Saccharomyces cerevisiae BRE5, UBP3-associated protein BRE5

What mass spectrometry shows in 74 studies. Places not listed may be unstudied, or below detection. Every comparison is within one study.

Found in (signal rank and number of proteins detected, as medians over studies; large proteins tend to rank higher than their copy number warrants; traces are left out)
• cultured cells; #1100 of 3300 (63 studies, middle half 940 to 1500)
• colonies; #1300 of 2500 (1 study)

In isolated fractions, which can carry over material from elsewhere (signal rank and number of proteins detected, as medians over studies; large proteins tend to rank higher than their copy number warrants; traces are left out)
• cultured cells, crude membranes; #490 of 3500 (1 study)
• cultured cells, 24,000 g pellet; #550 of 3400 (1 study)
• cultured cells, 78,000 g pellet; #500 of 2800 (1 study)
• cultured cells, 12,000 g pellet; #590 of 3600 (1 study)
• cultured cells, chromatin; #780 of 4300 (2 studies, 620 to 930)
• cultured cells, 6,000 g pellet; #780 of 4000 (1 study)
• cultured cells, insoluble fraction; #730 of 3200 (2 studies, 700 to 760)
• cultured cells, mitochondria; #760 of 3000 (1 study)
• cultured cells, 1,000 g pellet; #1000 of 3900 (1 study)
• cultured cells, 3,000 g pellet; #1000 of 3900 (1 study)

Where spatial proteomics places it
• cytosol; yeast cells

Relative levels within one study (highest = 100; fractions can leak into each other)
• fractions of cultured cells: crude membranes 100, carbonate-washed membranes 44, whole 42, ER membranes, Rtn1 immunoisolation 41
• fractions of cultured cells: 30 kDa filter retentate 100, 50 kDa filter retentate 65, 100 kDa filter retentate 24
• fractions of cultured cells: 12,000 g pellet 100, 24,000 g pellet 98, 6,000 g pellet 91, 78,000 g pellet 88, down to cytosol 16

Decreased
• desiccated and rehydrated soluble fraction vs total lysate, in clarified lysate of Saccharomyces cerevisiae BY4742 cells from log-phase culture: 2× (n=3)
• ethanol vs glucose as carbon source, wild type, in Saccharomyces cerevisiae cells: 1.6× (n=4)
• vps1 deletion vs wild type, in vacuoles isolated from Saccharomyces cerevisiae cells: 2.6× (n=3)

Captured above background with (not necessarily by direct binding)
• Pab1-TAP pull-down vs total extract, in TAP-tag purifications from Saccharomyces cerevisiae cells vs total protein extract of Saccharomyces cerevisiae cells: 24× (n=3)
• Prp43-TAP pull-down vs untagged control pull-down, in TAP pull-downs from Saccharomyces cerevisiae BY4741 cells grown in YPD: 3.8× (n=4)

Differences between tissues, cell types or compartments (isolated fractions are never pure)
• pellet vs supernatant fraction, unstressed, in high-speed sedimentation fractions of cross-linked lysate of Saccharomyces cerevisiae cells expressing Myc-tagged Tpk3: 2.2× higher (n=3)

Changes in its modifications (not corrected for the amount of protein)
• S176 phosphorylation (P53741): nitrogen starvation vs exponential growth, wild type, in Saccharomyces cerevisiae wild-type cells grown in synthetic dextrose complete medium: 3.3× lower (n=6)
• S187 phosphorylation (P53741): nocodazole mitotic arrest (90 min) vs early S-phase (30 min) after release from G1, in W303 Saccharomyces cerevisiae cells synchronized in G1 with alpha factor and released: 1.3× lower (n=3)
• S187 phosphorylation (P53741): 8 days of starvation vs exponential growth, both untreated, in Saccharomyces cerevisiae cells grown in SD medium: 5.3× lower (n=3)
• S187 phosphorylation (P53741): starvation vs exponential growth, in Saccharomyces cerevisiae BY4741 cells: 1.8× higher (n=2)
• S252 phosphorylation (P53741): 8 days of starvation vs exponential growth, both untreated, in Saccharomyces cerevisiae cells grown in SD medium: quantified only in day 8 untreated (n=3)
• S252 phosphorylation (P53741): nitrogen starvation vs exponential growth, wild type, in Saccharomyces cerevisiae wild-type cells grown in synthetic dextrose complete medium: 1.5× higher (n=6)
• S282 phosphorylation (P53741): 8 days of starvation vs exponential growth, both untreated, in Saccharomyces cerevisiae cells grown in SD medium: 2.1× lower (n=3)
• S282 phosphorylation (P53741): starvation vs exponential growth, in Saccharomyces cerevisiae BY4741 cells: 3.5× higher (n=2)
• S301 phosphorylation (P53741): nitrogen starvation vs exponential growth, wild type, in Saccharomyces cerevisiae wild-type cells grown in synthetic dextrose complete medium: 1.7× higher (n=6)
• S339 phosphorylation (P53741): nitrogen starvation vs exponential growth, wild type, in Saccharomyces cerevisiae wild-type cells grown in synthetic dextrose complete medium: 1.5× higher (n=6)
• S340 phosphorylation (P53741): 8 days of starvation vs exponential growth, both untreated, in Saccharomyces cerevisiae cells grown in SD medium: 5.5× lower (n=3)
• S340 phosphorylation (P53741): starvation vs exponential growth, in Saccharomyces cerevisiae BY4741 cells: 3.1× lower (n=2)
• T336 phosphorylation (P53741): rapamycin for 1 h vs untreated, in npr1 deletion cells, in Saccharomyces cerevisiae cells grown in synthetic dextrose complete medium: 1.6× higher (n=3)
• T336 phosphorylation (P53741): 8 days of starvation vs exponential growth, both untreated, in Saccharomyces cerevisiae cells grown in SD medium: 3.3× higher (n=3)
• T370 phosphorylation (P53741): nitrogen starvation vs exponential growth, wild type, in Saccharomyces cerevisiae wild-type cells grown in synthetic dextrose complete medium: 2.5× lower (n=6)